## Saccharomyces cerevisiae Siderophore iron transporter ARN1 (ARN1) [P38731]

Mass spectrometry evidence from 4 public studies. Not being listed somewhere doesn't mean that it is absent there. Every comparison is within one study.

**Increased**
- Saccharomyces cerevisiae cells grown in synthetic complete glucose medium; ups1Δ vs wild type: 10x (n=4)
- vacuoles isolated from Saccharomyces cerevisiae cells; vps1 deletion vs wild type: 5.1x (n=3)

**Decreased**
- Saccharomyces cerevisiae cells; 2 h recovery vs YPE growth, wild type: 1.6x (n=3)

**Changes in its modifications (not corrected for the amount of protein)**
- S6 phosphorylation (P38731): Saccharomyces cerevisiae wild-type cells grown in synthetic dextrose complete medium; nitrogen starvation vs exponential growth, wild type: 1.8x higher (n=6)